# PP_1686 – Glutathione peroxidase, Pseudomonas putida

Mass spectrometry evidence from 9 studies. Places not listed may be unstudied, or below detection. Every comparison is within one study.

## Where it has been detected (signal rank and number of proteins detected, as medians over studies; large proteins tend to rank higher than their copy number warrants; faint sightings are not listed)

• cultured cells [no. 940 of 2100 (8 studies, middle half 820 to 1000)]

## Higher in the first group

• fleQ deletion vs parent strain, in engineered Pseudomonas putida KT2440 strain 2162 cells: 1.8-fold (n=4)
• gacA deletion vs parent strain, in engineered Pseudomonas putida KT2440 strain 2162 cells: 2-fold (n=4)
• 2 g/L isoprenol vs glucose, in Pseudomonas putida KT2440 wild-type cells carrying plasmid pTE518: 1.7-fold (n=2)
• 24 h vs 8 h in tubes, in Pseudomonas putida KT2440 engineered strain 2595: 2-fold (n=3)
• CRISPRi PP_0368+PP_0751+PP_0812 vs control strain, in Pseudomonas putida KT2440 CRISPRi strains engineered for isoprenol production: 2.4-fold (n=3)
• CRISPRi PP_0368+PP_0751+PP_0813 vs control strain, in Pseudomonas putida KT2440 CRISPRi strains engineered for isoprenol production: 2.2-fold (n=3)
• CRISPRi PP_0368+PP_0812+PP_0813+PP_0815 vs control strain, in Pseudomonas putida KT2440 CRISPRi strains engineered for isoprenol production: 2.7-fold (n=3)
• CRISPRi PP_0368+PP_0812+PP_0814 vs control strain, in Pseudomonas putida KT2440 CRISPRi strains engineered for isoprenol production: 2.5-fold (n=3); this study has 3 more such comparisons

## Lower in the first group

• L-malate added to D-alanine vs D-alanine alone, in engineered Pseudomonas putida KT2440 strain grown in M9 minimal medium: 2-fold (n=3)
• p-coumarate added to D-alanine and L-malate vs D-alanine and L-malate alone, in engineered Pseudomonas putida KT2440 strain grown in M9 minimal medium: quantified only in alanine + malate (n=3)
• 48 h vs 8 h in deepwell plates, in Pseudomonas putida KT2440 engineered strain 2595: 5.6-fold (n=3)
• CRISPRi PP_0812+PP_0813 vs control strain, in Pseudomonas putida KT2440 CRISPRi strains engineered for isoprenol production: 3.6-fold (n=3)
• 0.5 uM PQQ vs DMSO, start-phase culture, in Pseudomonas putida KT2440 cells: 1.6-fold (n=4)
• 50 uM PQQ vs DMSO, start-phase culture, in Pseudomonas putida KT2440 cells: 2.2-fold (n=4)